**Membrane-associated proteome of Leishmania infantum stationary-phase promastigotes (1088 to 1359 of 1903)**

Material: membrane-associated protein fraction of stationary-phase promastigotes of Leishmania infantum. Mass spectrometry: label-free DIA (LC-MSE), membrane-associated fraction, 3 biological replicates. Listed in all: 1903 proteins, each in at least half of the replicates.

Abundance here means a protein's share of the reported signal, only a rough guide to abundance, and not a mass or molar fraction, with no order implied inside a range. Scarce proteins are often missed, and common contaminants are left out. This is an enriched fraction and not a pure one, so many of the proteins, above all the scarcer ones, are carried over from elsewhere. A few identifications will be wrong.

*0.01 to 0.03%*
LinJ.02.0670 (hypothetical protein, conserved) [LinJ.02.0670:mRNA-p1]
LinJ.03.0220 (long chain fatty Acyl CoA synthetase, putative) [LinJ.03.0220:mRNA-p1]
LinJ.07.1140 (nucleolar RNA-binding protein, putative) [LinJ.07.1140:mRNA-p1]
LinJ.08.0210 (Inositol phosphosphingolipids phospholipase C) [LinJ.08.0210:mRNA-p1]
LinJ.11.1030 (hypothetical protein, conserved) [LinJ.11.1030:mRNA-p1]
LinJ.11.1200 (SKP1-like protein) [LinJ.11.1200:mRNA-p1]
LinJ.15.0170 (protein phosphatase 2C, putative) [LinJ.15.0170:mRNA-p1]
LinJ.15.0270 (lysyl-tRNA synthetase, putative) [LinJ.15.0270:mRNA-p1]
LinJ.17.0130 (receptor-type adenylate cyclase, putative) [LinJ.17.0130:mRNA-p1]
LinJ.21.0860 (hypothetical protein, conserved) [LinJ.21.0860:mRNA-p1]
LinJ.21.1320 (cdc2-related kinase 1) [LinJ.21.1320:mRNA-p1]
LinJ.21.1480 (Flagellum attachment zone protein 6) [LinJ.21.1480:mRNA-p1]
LinJ.23.0410 (NADP-dependent alcohol dehydrogenase, putative) [LinJ.23.0410:mRNA-p1]
LinJ.24.0740 (signal recognition particle, putative) [LinJ.24.0740:mRNA-p1]
LinJ.24.0790 (malic enzyme, putative) [LinJ.24.0790:mRNA-p1]
LinJ.24.0850 (mitochondrial edited mRNA stability factor 1) [LinJ.24.0850:mRNA-p1]
LinJ.24.1560 (translationally controlled tumor protein (TCTP), putative) [LinJ.24.1560:mRNA-p1]
LinJ.26.0490 (hypothetical protein, conserved) [LinJ.26.0490:mRNA-p1]
LinJ.28.0240 (glycerol-3-phosphate dehydrogenase (FAD-dependent), mitochondrial) [LinJ.28.0240:mRNA-p1]
LinJ.29.0120 (proteasome regulatory non-ATPase subunit, putative) [LinJ.29.0120:mRNA-p1]
LinJ.29.0440 (hypothetical protein, conserved) [LinJ.29.0440:mRNA-p1]
LinJ.29.1190 (Ankyrin repeats (3 copies), putative) [LinJ.29.1190:mRNA-p1]
LinJ.29.2420 (enoyl-CoA hydratase/isomerase-like protein) [LinJ.29.2420:mRNA-p1]
LinJ.30.3580 (S-adenosylmethionine synthetase) [LinJ.30.3580:mRNA-p1]
LinJ.31.1220 (cytochrome b5-like Heme/Steroid binding domain containing protein, putative) [LinJ.31.1220:mRNA-p1]
LinJ.32.1540 (hypothetical protein, conserved) [LinJ.32.1540:mRNA-p1]
LinJ.32.3070 (hypothetical protein, conserved) [LinJ.32.3070:mRNA-p1]
LinJ.33.1720 (hypothetical protein, conserved) [LinJ.33.1720:mRNA-p1]
LinJ.33.2560 (hypothetical protein, conserved) [LinJ.33.2560:mRNA-p1]
LinJ.33.2690 (Unc104-like kinesin, putative) [LinJ.33.2690:mRNA-p1]
LinJ.34.0700 (flagellar attachment zone protein, putative) [LinJ.34.0700:mRNA-p1]
LinJ.34.1060 (p-glycoprotein) [LinJ.34.1060:mRNA-p1]
LinJ.34.1230 (hypothetical protein, conserved) [LinJ.34.1230:mRNA-p1]
LinJ.35.2050 (Variant SH3 domain containing protein, putative) [LinJ.35.2050:mRNA-p1]
LinJ.35.3960 (hypothetical protein, conserved) [LinJ.35.3960:mRNA-p1]
LinJ.35.4990 (hypothetical protein, conserved) [LinJ.35.4990:mRNA-p1]
LinJ.36.0470 (hypothetical protein, conserved) [LinJ.36.0470:mRNA-p1]
LinJ.36.3100 (succinyl-CoA ligase) [LinJ.36.3100:mRNA-p1]
LinJ.36.3630 (2-oxoglutarate dehydrogenase E1 component, putative) [LinJ.36.3630:mRNA-p1]
LmxM.01.0520 (long-chain-fatty-acid-CoA ligase, putative) [LmxM.01.0520.1-p1]
LmxM.02.0550 (hypothetical protein, unknown function) [LmxM.02.0550.1-p1]
LmxM.05.0980 (NADH-ubiquinone oxidoreductase, mitochondrial, putative) [LmxM.05.0980.1-p1]
LmxM.05.1070a (hypothetical protein) [LmxM.05.1070a.1-p1]
LmxM.06.0030 (WD domain, G-beta repeat, putative) [LmxM.06.0030.1-p1]
LmxM.06.0340 (serine peptidase, clan SC, family S9A-like protein) [LmxM.06.0340.1-p1]
LmxM.06.0370 (glutamine synthetase, putative) [LmxM.06.0370.1-p1]
LmxM.06.0440 (hypothetical protein, conserved) [LmxM.06.0440.1-p1]
LmxM.07.0120 (Sec7 domain containing protein, putative) [LmxM.07.0120.1-p1]
LmxM.07.0310 (paraflagellar rod protein, putative) [LmxM.07.0310.1-p1]
LmxM.07.1130 (hypothetical protein, conserved) [LmxM.07.1130.1-p1]
LmxM.08.1120 (Repeat of unknown function (DUF1126), putative) [LmxM.08.1120.1-p1]
LmxM.08.1200 (MIX protein) [LmxM.08.1200.1-p1]
LmxM.08_29.0690 (NADH-ubiquinone oxidoreductase complex I subunit, putative) [LmxM.08_29.0690.1-p1]
LmxM.08_29.0880 (ADP-ribosylation factor-like protein 3A, putative) [LmxM.08_29.0880.1-p1]
LmxM.08_29.1520 (major facilitator superfamily, putative) [LmxM.08_29.1520.1-p1]
LmxM.08_29.1830 (dihydrolipoamide dehydrogenase, putative) [LmxM.08_29.1830.1-p1]
LmxM.08_29.2410 (acyltransferase, putative) [LmxM.08_29.2410.1-p1]
LmxM.08_29.2570 (serine/threonine-protein kinase, putative) [LmxM.08_29.2570.1-p1]
LmxM.09.1040 (phospholipid:diacylglycerol acyltransferase, putative) [LmxM.09.1040.1-p1]
LmxM.09.1270 (mitochondrial carrier protein, putative) [LmxM.09.1270.1-p1]
LmxM.10.0180 (leucine-rich repeat protein, putative) [LmxM.10.0180.1-p1]
LmxM.10.0220 (Amastin surface glycoprotein, putative) [LmxM.10.0220.1-p1]
LmxM.10.0360 (pteridine transporter ft6, putative) [LmxM.10.0360.1-p1]
LmxM.10.0405 (GP63, leishmanolysin) [LmxM.10.0405.1-p1]
LmxM.10.1170 (small GTP-binding protein Rab7, putative) [LmxM.10.1170.1-p1]
LmxM.10.1240 (Protein of unknown function (DUF1861), putative) [LmxM.10.1240.1-p1]
LmxM.11.0070 (GRIP domain containing protein, putative) [LmxM.11.0070.1-p1]
LmxM.11.0660a (protein associated with differentiation 4, putative) [LmxM.11.0660a.1-p1]
LmxM.13.0090 (metallo-peptidase, Clan MA(E) Family M32) [LmxM.13.0090.1-p1]
LmxM.13.1350 (AAA domain/Dpy-30 motif containing protein, putative) [LmxM.13.1350.1-p1]
LmxM.14.1060 (dynein heavy chain, putative) [LmxM.14.1060.1-p1]
LmxM.14.1330 (DnaJ domain containing protein, putative) [LmxM.14.1330.1-p1]
LmxM.14.1430 (hypothetical protein, conserved) [LmxM.14.1430.1-p1]
LmxM.15.0130 (ATP-dependent RNA helicase, putative) [LmxM.15.0130.1-p1]
LmxM.15.0890 (ABC transporter, putative) [LmxM.15.0890.1-p1]
LmxM.16.0960 (methyltransferase domain containing protein, putative) [LmxM.16.0960.1-p1]
LmxM.16.1180 (delta-coat protein, putative) [LmxM.16.1180.1-p1]
LmxM.16.1430 (Paraflagellar rod protein 2) [LmxM.16.1430.1-p1]
LmxM.16.1600 (eukaryotic translation initiation factor 4 gamma 3) [LmxM.16.1600.1-p1]
LmxM.17.0200 (receptor-type adenylate cyclase a) [LmxM.17.0200.1-p1]
LmxM.17.0640 (VID27 cytoplasmic protein, putative) [LmxM.17.0640.1-p1]
LmxM.17.1160 (UDP-sugar pyrophosphorylase) [LmxM.17.1160.1-p1]
LmxM.18.0560 (vacuolar ATP synthase subunit c, putative) [LmxM.18.0560.1-p1]
LmxM.18.0670 (citrate synthase, putative) [LmxM.18.0670.1-p1]
LmxM.18.0680 (citrate synthase, putative) [LmxM.18.0680.1-p1]
LmxM.19.0260 (C-terminal motor kinesin, putative) [LmxM.19.0260.1-p1]
LmxM.19.1040 (phenylalanyl-tRNA synthetase, putative) [LmxM.19.1040.1-p1]
LmxM.19.1280 (SPFH domain / Band 7 family, putative) [LmxM.19.1280.1-p1]
LmxM.20.0150 (Domain of unknown function (DUF1736), putative) [LmxM.20.0150.1-p1]
LmxM.20.0660 (serine/threonine protein phosphatase 2A regulatory subunit, putative) [LmxM.20.0660.1-p1]
LmxM.21.0520 (Nucleoporin NUP41) [LmxM.21.0520.1-p1]
LmxM.21.0910 (Aminoacyl-tRNA editing domain containing protein, putative) [LmxM.21.0910.1-p1]
LmxM.21.0920 (histone H2A, putative) [LmxM.21.0920.1-p1]
LmxM.21.1470 (hypothetical protein, conserved) [LmxM.21.1470.1-p1]
LmxM.21.1620 (mitochondrial RNA binding complex 1 subunit, putative) [LmxM.21.1620.1-p1]
LmxM.21.1660 (mitochondrial structure specific endonuclease I (SSE-1), putative) [LmxM.21.1660.1-p1]
LmxM.22.0300 (hypothetical protein, conserved) [LmxM.22.0300.1-p1]
LmxM.22.0470 (Putative tRNA binding domain containing protein, putative) [LmxM.22.0470.1-p1]
LmxM.22.1320 (flagellar attachment zone protein, putative (fragment)) [LmxM.22.1320.1-p1]
LmxM.22.1370 (intraflagellar transport protein-like protein) [LmxM.22.1370.1-p1]
LmxM.22.1630 (ccr4-not transcription complex subunit) [LmxM.22.1630.1-p1]
LmxM.23.0040 (tryparedoxin peroxidase) [LmxM.23.0040.1-p1]
LmxM.23.0810 (actin interacting protein-like protein) [LmxM.23.0810.1-p1]
LmxM.23.0950 (metallo-peptidase, Clan MF, Family M17) [LmxM.23.0950.1-p1]
LmxM.24.0320 (fumarate hydratase, putative) [LmxM.24.0320.1-p1]
LmxM.24.1030 (dynein light chain, putative) [LmxM.24.1030.1-p1]
LmxM.24.1970 (Nucleoporin NUP76) [LmxM.24.1970.1-p1]
LmxM.25.0160 (hypothetical protein, conserved) [LmxM.25.0160.1-p1]
LmxM.25.2040 (hypothetical protein, conserved) [LmxM.25.2040.1-p1]
LmxM.25.2230 (glycosome import protein, putative) [LmxM.25.2230.1-p1]
LmxM.26.0280 (hypothetical protein, conserved) [LmxM.26.0280.1-p1]
LmxM.26.0440 (hypothetical protein, conserved) [LmxM.26.0440.1-p1]
LmxM.26.0940 (DnaJ domain/Domain of unknown function (DUF3395), putative) [LmxM.26.0940.1-p1]
LmxM.26.1610 (Proline dehydrogenase, mitochondrial) [LmxM.26.1610.1-p1]
LmxM.26.2250 (hypothetical protein, conserved) [LmxM.26.2250.1-p1]
LmxM.27.0060 (hypothetical protein, conserved) [LmxM.27.0060.1-p1]
LmxM.27.0070 (hypothetical protein, conserved) [LmxM.27.0070.1-p1]
LmxM.27.0090 (cytochrome p450-like protein) [LmxM.27.0090.1-p1]
LmxM.27.1110 (guide RNA-binding protein of 21 kDa) [LmxM.27.1110.1-p1]
LmxM.27.1265 (cation transporter, putative) [LmxM.27.1265.1-p1]
LmxM.27.1850 (paraflagellar rod protein 5, putative) [LmxM.27.1850.1-p1]
LmxM.27.2170 (hypothetical protein, conserved) [LmxM.27.2170.1-p1]
LmxM.28.0510 (hypothetical protein, conserved) [LmxM.28.0510.1-p1]
LmxM.28.1280 (phenylalanine-4-hydroxylase, putative) [LmxM.28.1280.1-p1]
LmxM.28.1380 (haloacid dehalogenase-like hydrolase-like protein) [LmxM.28.1380.1-p1]
LmxM.28.1880 (AARP2CN (NUC121) domain/Protein of unknown function (DUF663), putative) [LmxM.28.1880.1-p1]
LmxM.28.2030 (NADH dehydrogenase subunit NB6M, putative) [LmxM.28.2030.1-p1]
LmxM.28.2500 (Eukaryotic translation initiation factor 4E-3) [LmxM.28.2500.1-p1]
LmxM.28.2620 (Coatomer subunit gamma) [LmxM.28.2620.1-p1]
LmxM.29.0380 (phosphatase 2C, putative) [LmxM.29.0380.1-p1]
LmxM.29.0730 (co-chaperone GrpE, putative) [LmxM.29.0730.1-p1]
LmxM.29.0760 (hypothetical protein, conserved) [LmxM.29.0760.1-p1]
LmxM.29.1250 (pyridoxal kinase, putative) [LmxM.29.1250.1-p1]
LmxM.29.2740 (TPR domain protein, conserved) [LmxM.29.2740.1-p1]
LmxM.29.2900 (aldehyde dehydrogenase, putative) [LmxM.29.2900.1-p1]
LmxM.29.3680 (hypothetical protein, conserved) [LmxM.29.3680.1-p1]
LmxM.30.0680 (C2 domain containing protein, putative) [LmxM.30.0680.1-p1]
LmxM.30.1570 (cytochrome c oxidase VIII (COX VIII), putative) [LmxM.30.1570.1-p1]
LmxM.30.1680 (hypothetical protein, conserved) [LmxM.30.1680.1-p1]
LmxM.30.2310 (3'-nucleotidase/nuclease) [LmxM.30.2310.1-p1]
LmxM.31.0020 (nuclear segregation protein, putative) [LmxM.31.0020.1-p1]
LmxM.31.0310 (intraflagellar transport protein 140, putative) [LmxM.31.0310.1-p1]
LmxM.31.0630 (AmmeMemoRadiSam system protein A/uncharacterized protein, PH0010 family, putative) [LmxM.31.0630.1-p1]
LmxM.31.0650 (AKAP7 2'5' RNA ligase-like domain containing protein, putative) [LmxM.31.0650.1-p1]
LmxM.31.0850 (polypyrimidine tract-binding protein, putative) [LmxM.31.0850.1-p1]
LmxM.31.0950 (Staphylococcal nuclease homologue/Tudor domain containing protein, putative) [LmxM.31.0950.1-p1]
LmxM.31.1210 (pentatricopeptide repeat domain containing protein, putative) [LmxM.31.1210.1-p1]
LmxM.31.1910 (hypothetical protein, conserved) [LmxM.31.1910.1-p1]
LmxM.31.2180 (eukaryotic translation initiation factor 3 subunit k) [LmxM.31.2180.1-p1]
LmxM.31.2200 (U5 small nuclear ribonucleoprotein component, putative) [LmxM.31.2200.1-p1]
LmxM.31.2680 (hypothetical protein, conserved) [LmxM.31.2680.1-p1]
LmxM.31.2980 (ATP binding protein-like protein) [LmxM.31.2980.1-p1]
LmxM.31.3910 (Endoplasmic Reticulum-Golgi Intermediate Compartment (ERGIC)/Endoplasmic reticulum vesicle transporter, putative) [LmxM.31.3910.1-p1]
LmxM.32.1300 (ABC transporter, putative) [LmxM.32.1300.1-p1]
LmxM.32.1930 (phosphoribosylpyrophosphate synthetase, putative) [LmxM.32.1930.1-p1]
LmxM.32.2040 (Nucleoporin NUP89) [LmxM.32.2040.1-p1]
LmxM.32.2500 (Radial spokehead-like protein, putative) [LmxM.32.2500.1-p1]
LmxM.32.2800 (hypothetical protein, conserved) [LmxM.32.2800.1-p1]
LmxM.33.0840 (translation elongation factor 1-beta, putative) [LmxM.33.0840.1-p1]
LmxM.33.1090 (dihydroxyacetone phosphate acyltransferase, putative) [LmxM.33.1090.1-p1]
LmxM.33.2930 (hypothetical protein, conserved) [LmxM.33.2930.1-p1]
LmxM.33.3500 (ruvb-like 1 DNA helicase, putative) [LmxM.33.3500.1-p1]
LmxM.33.4060 (ubiquitin hydrolase, putative) [LmxM.33.4060.1-p1]
LmxM.34.0630 (Nucleoporin NUP65, putative) [LmxM.34.0630.1-p1]
LmxM.34.0830 (NADH-dependent fumarate reductase-like protein) [LmxM.34.0830.1-p1]
LmxM.34.1210 (Degradation arginine-rich protein for mis-folding, putative) [LmxM.34.1210.1-p1]
LmxM.34.1300 (ubiquitin-conjugating enzyme E2, putative) [LmxM.34.1300.1-p1]
LmxM.34.1590 (hypothetical protein, conserved) [LmxM.34.1590.1-p1]
LmxM.34.2420 (Autophagy-related protein 24) [LmxM.34.2420.1-p1]
LmxM.34.3370 (hypothetical protein, conserved) [LmxM.34.3370.1-p1]
LmxM.34.3540 (pre-rRNA-processing protein PNO1, putative) [LmxM.34.3540.1-p1]
LmxM.34.3850 (30S Ribosomal protein S17-like protein) [LmxM.34.3850.1-p1]
LmxM.34.4060 (Regulatory subunit of type II PKA R-subunit, putative) [LmxM.34.4060.1-p1]
LmxM.34.4110 (HD domain containing protein, putative) [LmxM.34.4110.1-p1]
LmxM.36.0050 (PUF1, putative) [LmxM.36.0050.1-p1]
LmxM.36.1040 (Flagellar C1a complex subunit C1a-32, putative) [LmxM.36.1040.1-p1]
LmxM.36.1330 (hypothetical protein, conserved) [LmxM.36.1330.1-p1]
LmxM.36.1600 (proteasome subunit alpha type-1, putative) [LmxM.36.1600.1-p1]
LmxM.36.2110 (chaperone protein DnaJ, putative) [LmxM.36.2110.1-p1]
LmxM.36.2310 (Mitochondrial ribosomal protein S18, putative) [LmxM.36.2310.1-p1]
LmxM.36.2790 (Flagellar Member 1) [LmxM.36.2790.1-p1]
LmxM.36.3310 (actin-like protein, putative) [LmxM.36.3310.1-p1]
LmxM.36.4010 (hypothetical protein, conserved) [LmxM.36.4010.1-p1]
LmxM.36.5140 (VHS domain containing protein, putative) [LmxM.36.5140.1-p1]
LmxM.36.5620 (isoleucyl-tRNA synthetase, putative) [LmxM.36.5620.1-p1]
LmxM.36.5660 (FAD dependent oxidoreductase, putative) [LmxM.36.5660.1-p1]
LmxM.36.6270 (chaperone protein DnaJ, putative) [LmxM.36.6270.1-p1]

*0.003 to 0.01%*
LinJ.05.0960 (metallo-peptidase, Clan M-, Family M49) [LinJ.05.0960:mRNA-p1]
LinJ.06.0480 (ATP-NAD kinase-like protein) [LinJ.06.0480:mRNA-p1]
LinJ.08.0950 (cathepsin L-like protease) [LinJ.08.0950:mRNA-p1]
LinJ.09.0500 (hypothetical protein, conserved) [LinJ.09.0500:mRNA-p1]
LinJ.10.0370 (S-adenosylmethionine transporter) [LinJ.10.0370:mRNA-p1]
LinJ.11.0100 (seryl-tRNA synthetase) [LinJ.11.0100:mRNA-p1]
LinJ.11.0240 (proteasome alpha 7 subunit, putative) [LinJ.11.0240:mRNA-p1]
LinJ.13.0220 (ras-related protein RAB5B, putative) [LinJ.13.0220:mRNA-p1]
LinJ.18.1140 (Ras-related protein Rab5A, putative) [LinJ.18.1140:mRNA-p1]
LinJ.21.0980 (hypoxanthine-guanine phosphoribosyltransferase) [LinJ.21.0980:mRNA-p1]
LinJ.22.0590 (NADH-cytochrome b5 reductase, putative) [LinJ.22.0590:mRNA-p1]
LinJ.26.0660 (Qc-SNARE protein, putative) [LinJ.26.0660:mRNA-p1]
LinJ.26.1520 (glutaredoxin, putative) [LinJ.26.1520:mRNA-p1]
LinJ.26.1950 (microtubule-associated protein, putative) [LinJ.26.1950:mRNA-p1]
LinJ.27.1650 (Cytoplasmic dynein 2 heavy chain (DYNC2H2), putative) [LinJ.27.1650:mRNA-p1]
LinJ.28.1310 (luminal binding protein 1 (BiP), putative) [LinJ.28.1310:mRNA-p1]
LinJ.30.3100 (kinesin, putative) [LinJ.30.3100:mRNA-p1]
LinJ.31.0140 (hypothetical protein, unknown function) [LinJ.31.0140:mRNA-p1]
LinJ.32.3060 (ubiquitin hydrolase, putative) [LinJ.32.3060:mRNA-p1]
LinJ.32.3200 (leucine-rich repeat protein, putative) [LinJ.32.3200:mRNA-p1]
LinJ.32.3300 (hypothetical protein, unknown function) [LinJ.32.3300:mRNA-p1]
LinJ.34.0150 (malate dehydrogenase) [LinJ.34.0150:mRNA-p1]
LinJ.34.4180 (cell differentiation protein-like protein) [LinJ.34.4180:mRNA-p1]
LinJ.35.3030 (chaperone protein DnaJ, putative) [LinJ.35.3030:mRNA-p1]
LinJ.35.4780 (Hsp70 protein, putative) [LinJ.35.4780:mRNA-p1]
LinJ.36.6140 (ras-like small GTPases, putative) [LinJ.36.6140:mRNA-p1]
LmxM.04.0450 (cysteine peptidase, Clan CA, family C2, putative) [LmxM.04.0450.1-p1]
LmxM.04.1150 (hypothetical protein, conserved) [LmxM.04.1150.1-p1]
LmxM.05.0560 (hypothetical protein, conserved) [LmxM.05.0560.1-p1]
LmxM.07.0710 (centrin, putative) [LmxM.07.0710.1-p1]
LmxM.07.0850 (ubiquitin-protein ligase, putative) [LmxM.07.0850.1-p1]
LmxM.08.0290 (iron superoxide dismutase A, mitochondrial) [LmxM.08.0290.1-p1]
LmxM.10.1250 (Protein of unknown function (DUF1861), putative) [LmxM.10.1250.1-p1]
LmxM.12.0400 (3'-nucleotidase/nuclease, putative) [LinJ.12.0350]
LmxM.13.0780 (protein kinase, putative) [LmxM.13.0780.1-p1]
LmxM.13.0980 (amp deaminase-like protein) [LmxM.13.0980.1-p1]
LmxM.16.1190 (Domain of unknown function DUF221, putative) [LmxM.16.1190.1-p1]
LmxM.17.0840 (hypothetical protein, conserved) [LmxM.17.0840.1-p1]
LmxM.17.0980 (Mak10 subunit, NatC N(alpha)-terminal acetyltransferase, putative) [LmxM.17.0980.1-p1]
LmxM.17.1300 (hypothetical protein, conserved) [LmxM.17.1300.1-p1]
LmxM.18.0550 (hypothetical protein, conserved) [LmxM.18.0550.1-p1]
LmxM.18.1300 (mitochondrial carrier protein, putative) [LmxM.18.1300.1-p1]
LmxM.19.0770 (SNARE protein, putative) [LmxM.19.0770.1-p1]
LmxM.20.0230 (transmembrane protein, putative) [LmxM.20.0230.1-p1]
LmxM.20.0540 (RWD domain-containing protein) [LmxM.20.0540.1-p1]
LmxM.21.0940 (hypothetical protein, conserved) [LmxM.21.0940.1-p1]
LmxM.22.0270 (Tim10/DDP family zinc finger, putative) [LmxM.22.0270.1-p1]
LmxM.22.0480 (Dynamin family, putative) [LmxM.22.0480.1-p1]
LmxM.22.0870 (ribosomal protein L22p/L17e, putative) [LmxM.22.0870.1-p1]
LmxM.23.0830 (Na/H antiporter-like protein) [LmxM.23.0830.1-p1]
LmxM.25.0130 (elongation factor, putative) [LmxM.25.0130.1-p1]
LmxM.25.0760 (hypothetical protein, conserved) [LmxM.25.0760.1-p1]
LmxM.25.0990 (hypothetical protein, conserved) [LmxM.25.0990.1-p1]
LmxM.25.1920 (hypothetical protein, conserved) [LmxM.25.1920.1-p1]
LmxM.26.0140 (adenine phosphoribosyltransferase) [LmxM.26.0140.1-p1]
LmxM.26.1200 (DnaJ domain containing protein, putative) [LmxM.26.1200.1-p1]
LmxM.26.2410 (hypothetical protein, conserved) [LmxM.26.2410.1-p1]
LmxM.27.1730 (hypothetical protein, conserved) [LmxM.27.1730.1-p1]
LmxM.28.1140 (electron-transfer-flavoprotein, alpha polypeptide, putative) [LmxM.28.1140.1-p1]
LmxM.28.1820 (Replication factor A protein 1) [LmxM.28.1820.1-p1]
LmxM.28.2540 (hypothetical protein, conserved) [LmxM.28.2540.1-p1]
LmxM.29.0810 (AdoMet dependent proline di-methyltransferase, putative) [LmxM.29.0810.1-p1]
LmxM.29.0900 (hypothetical protein, conserved) [LmxM.29.0900.1-p1]
LmxM.29.1050 (mitochondrial carrier protein-like protein) [LmxM.29.1050.1-p1]
LmxM.29.1120 (importin alpha, putative) [LmxM.29.1120.1-p1]
LmxM.29.3190 (3-hydroxy-3-methylglutaryl-CoA reductase, putative) [LmxM.29.3190.1-p1]
LmxM.29.3600 (ATP synthase, epsilon chain, putative) [LmxM.29.3600.1-p1]
LmxM.30.1280 (p-glycoprotein e, putative) [LmxM.30.1280.1-p1]
LmxM.31.1580 (phosphomannose isomerase, putative) [LmxM.31.1580.1-p1]
LmxM.32.0560 (tRNA-splicing ligase RtcB, putative) [LmxM.32.0560.1-p1]
LmxM.32.1380 (mitogen activated protein kinase, putative) [LmxM.32.1380.1-p1]
LmxM.32.1840 (small GTP-binding protein Rab18, putative) [LmxM.32.1840.1-p1]
LmxM.32.2620 (signal recognition particle receptor beta subunit, putative) [LmxM.32.2620.1-p1]
LmxM.33.0030 (protein kinase, putative) [LmxM.33.0030.1-p1]
LmxM.33.2240 (Glycosyl hydrolase family 65 central catalytic domain/Glycosyl hydrolase family 65, C-terminal domain containing protein, putative) [LmxM.33.2240.1-p1]
LmxM.33.2730 (GPI transamidase subunit 16, putative) [LmxM.33.2730.1-p1]
LmxM.34.1160 (oligosaccharyl transferase subunit, putative) [LmxM.34.1160.1-p1]
LmxM.34.1600 (Nucleoporin NUP82) [LmxM.34.1600.1-p1]
LmxM.34.2800 (Alpha/beta hydrolase family, putative) [LmxM.34.2800.1-p1]
LmxM.36.3260 (hypothetical protein, conserved) [LmxM.36.3260.1-p1]
LmxM.36.3840 (glycyl tRNA synthetase, putative) [LmxM.36.3840.1-p1]
LmxM.36.3890 (hypothetical protein, conserved) [LmxM.36.3890.1-p1]
LmxM.36.4620 (hypothetical protein, conserved) [LmxM.36.4620.1-p1]
LmxM.36.5390 (phosphoribosylpyrophosphate synthetase, putative) [LmxM.36.5390.1-p1]
LmxM.36.5820 (mkiaa0324 protein-like protein) [LmxM.36.5820.1-p1]